Title: TG 15:0_16:0_24:0

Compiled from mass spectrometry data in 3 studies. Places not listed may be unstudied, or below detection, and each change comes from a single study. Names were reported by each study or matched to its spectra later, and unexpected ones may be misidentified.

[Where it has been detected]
- 22Rv1 cells (Homo sapiens) | 1 study
- superior frontal grey matter (Homo sapiens) | 1 study
- superior frontal white matter (Homo sapiens) | 1 study
- superior parietal grey matter (Homo sapiens) | 1 study
- superior parietal white matter (Homo sapiens) | 1 study
- MIA PaCa-2 cells (Homo sapiens) | 1 study